RPT1A, 26S proteasome regulatory subunit 7 homolog A in Arabidopsis thaliana

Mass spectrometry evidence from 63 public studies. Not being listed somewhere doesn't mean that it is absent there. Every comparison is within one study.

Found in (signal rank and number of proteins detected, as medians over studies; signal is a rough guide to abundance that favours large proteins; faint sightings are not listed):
• mature pollen: #180 of 3700 (1 study)
• cell suspension culture: #310 of 4800 (1 study)
• embryo: #220 of 1900 (1 study)
• leaf epidermis (Arabidopsis thaliana with Fusarium graminearum): #340 of 3600 (1 study)
• leaf epidermis: #360 of 3700 (1 study)
• whole plant: #530 of 4600 (5 studies, 440 to 850)
• root: #600 of 5700 (6 studies, 230 to 880)
• seedling: #550 of 3800 (18 studies, middle half 480 to 830)
• cultured cells: #680 of 3500 (3 studies, 440 to 680)
• seed: #490 of 1400 (3 studies, 360 to 680)
• shoot: #970 of 4400 (5 studies, 450 to 1300)
• dry seed: #780 of 2800 (1 study)
• leaf: #770 of 2600 (13 studies, middle half 700 to 920)
• rosette: #910 of 3100 (4 studies, 590 to 1400)
• seedling (Arabidopsis thaliana with Actinacidiphila cocklensis): #1000 of 2400 (1 study)
• seedling (Arabidopsis thaliana with Actinacidiphila bryophytorum): #1000 of 2400 (1 study)

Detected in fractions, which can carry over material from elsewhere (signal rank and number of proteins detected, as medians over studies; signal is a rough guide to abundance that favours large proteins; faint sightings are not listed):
• cultured cells, clathrin-coated vesicles: #120 of 3400 (1 study)
• cotyledon, soluble fraction: #160 of 1800 (1 study)
• seed, monosomes: #480 of 6300 (1 study)
• cell suspension culture, soluble fraction: #540 of 6000 (1 study)
• inflorescence, nuclei-enriched extract: #400 of 3200 (1 study)
• seed, polysomes: #520 of 5300 (1 study)
• leaf, membranes: #500 of 2600 (1 study)
• chloroplasts: #1100 of 3700 (1 study)

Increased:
• imbibed (48 h) vs freshly harvested seeds, polysomal fraction — seeds of Arabidopsis thaliana accession Col-0 — 4.2x (n=3)

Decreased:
• 72 h vs 48 h after imbibition — seeds of Arabidopsis thaliana Col-0 — 2.1x (n=3)
• Cvi-0 vs Col-0, imbibed seeds, monosomal fraction — seeds of Arabidopsis thaliana accession Cvi-0 vs seeds of Arabidopsis thaliana accession Col-0 — 3.2x (n=3)
• Cvi-0 vs Col-0, imbibed seeds, polysomal fraction — seeds of Arabidopsis thaliana accession Cvi-0 vs seeds of Arabidopsis thaliana accession Col-0 — 2.5x (n=3)